CELE_F55A12.5 (Telomere_reg-2 domain-containing protein) in Caenorhabditis elegans [O01756]

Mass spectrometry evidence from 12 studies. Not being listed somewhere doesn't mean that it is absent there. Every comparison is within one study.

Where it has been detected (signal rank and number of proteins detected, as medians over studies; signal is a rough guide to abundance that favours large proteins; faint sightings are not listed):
- gonad; no. 1700 of 2700 (1 study)
- whole animal; no. 2400 of 5000 (3 studies, 2100 to 2600)
- whole body; no. 2700 of 5100 (3 studies, 2400 to 3500)
- whole organism; no. 2700 of 4500 (2 studies, 2700 to 2800)
- young adult; no. 3500 of 5400 (1 study)

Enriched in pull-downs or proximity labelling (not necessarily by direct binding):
- streptavidin pull-downs of biotinylated proteins from whole Caenorhabditis elegans animals; DAF-16::TurboID pull-down vs control line pull-down, wild-type background: 150× (n=3)
- streptavidin pull-downs of biotinylated proteins from whole Caenorhabditis elegans animals; DAF-16::TurboID pull-down in daf-2(e1370) vs control line pull-down: 260× (n=3)
- TurboID proximity-labelling pull-downs from adult Caenorhabditis elegans; TurboID::NPP-14 pull-down vs TurboID::PIE-1 3'UTR control: 23× (n=3)